# Translocating chain-associated membrane protein (TRAM), Gallus gallus

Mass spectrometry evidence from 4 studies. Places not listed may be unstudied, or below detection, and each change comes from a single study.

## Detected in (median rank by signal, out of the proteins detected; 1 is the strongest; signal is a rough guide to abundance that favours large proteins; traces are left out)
• chondrogenic micromass culture | rank 1200 of 5900 (1 study)
• embryonic fibroblasts | rank 1200 of 2300 (1 study)
• liver | rank 2300 of 5300 (1 study)
• DT40 cells | rank 2100 of 4100 (1 study)